== Danio rerio decr2, Peroxisomal 2,4-dienoyl-CoA reductase [(3E)-enoyl-CoA-producing] [Q6NV34] ==

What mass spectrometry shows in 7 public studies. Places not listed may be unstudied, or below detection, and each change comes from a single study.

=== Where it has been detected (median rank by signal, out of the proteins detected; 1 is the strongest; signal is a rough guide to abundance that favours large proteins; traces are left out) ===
  liver	rank 1000 of 5200 (1 study)
  retina	rank 800 of 1300 (1 study)
  gastrointestinal tract	rank 950 of 1700 (1 study)
  larval trunk	rank 3500 of 6800 (1 study)
  PAC2 cells	rank 3600 of 6400 (1 study)
  embryo	rank 4100 of 7700 (1 study)
  larva	rank 3800 of 6000 (1 study)